Urokinase-type plasminogen activator (Plau) in Rattus norvegicus

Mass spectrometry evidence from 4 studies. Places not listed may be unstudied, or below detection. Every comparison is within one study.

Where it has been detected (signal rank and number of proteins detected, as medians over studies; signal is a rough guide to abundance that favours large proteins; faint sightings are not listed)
* urine [#33 of 1900 (1 study)]
* kidney [#4300 of 7600 (2 studies, 3800 to 4700)]
* neurointermediate lobe of pituitary [#4900 of 7800 (1 study)]

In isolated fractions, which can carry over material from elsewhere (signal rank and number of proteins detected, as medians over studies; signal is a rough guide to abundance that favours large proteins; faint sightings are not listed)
* L6 myoblasts, membranes [#950 of 6200 (1 study)]

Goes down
* 1 day of differentiation vs undifferentiated myoblasts, in membrane-enriched fraction of rat L6 myoblast cell line differentiated into myotubes: 1.7x (n=3)
* 3 days of differentiation vs undifferentiated myoblasts, in membrane-enriched fraction of rat L6 myoblast cell line differentiated into myotubes: 3x (n=3)
* 7-day myotubes vs undifferentiated myoblasts, in membrane-enriched fraction of rat L6 myoblast cell line differentiated into myotubes: 4.1x (n=3)